Title: Metabolites in Ripk3 knockout mouse bone marrow-derived macrophages, PBS-treated

Bone marrow from Ripk3 knockout mice was differentiated into macrophages with M-CSF and mock-treated with PBS for 24 hours. Without RIPK3, cells cannot activate MLKL through the canonical necroptosis pathway. Small polar metabolites and cholesterol were measured by derivatization GC-MS.

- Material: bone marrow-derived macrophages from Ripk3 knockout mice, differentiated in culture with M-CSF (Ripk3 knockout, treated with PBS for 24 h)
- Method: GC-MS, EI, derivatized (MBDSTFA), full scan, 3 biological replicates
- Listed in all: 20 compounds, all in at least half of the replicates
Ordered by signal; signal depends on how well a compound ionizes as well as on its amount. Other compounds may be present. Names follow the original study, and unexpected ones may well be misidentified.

1. Cholesterol
2. Glutamic acid
3. Aspartic acid
4. Lactic acid
5. Glycine
6. Alanine
7. Tyrosine
8. Citric acid
9. Leucine
10. Proline
11. Isoleucine
12. Malic acid
13. Valine
14. Pyruvic acid
15. Fumaric acid
16. Lysine
17. Succinic acid
18. 2-Oxoglutaric acid
19. Methionine
20. Glutamine

Cholesterol dominates the signal, followed by glutamate, aspartate and lactate, much as in wild-type macrophages. Citrate ranks comparatively high here among the TCA-cycle acids.